Mesocricetus auratus Gpt2 alanine transaminase

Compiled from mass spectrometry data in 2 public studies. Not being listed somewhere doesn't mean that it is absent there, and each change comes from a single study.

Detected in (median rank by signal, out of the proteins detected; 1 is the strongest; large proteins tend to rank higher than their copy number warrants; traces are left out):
- BHK-21 cells; rank 320 of 7000 (1 study)
- inferior colliculus; rank 2000 of 5000 (1 study)

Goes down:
- 4 °C cold exposure vs 37 °C [hamster BHK-21 fibroblast cells]: 1.6× (n=4)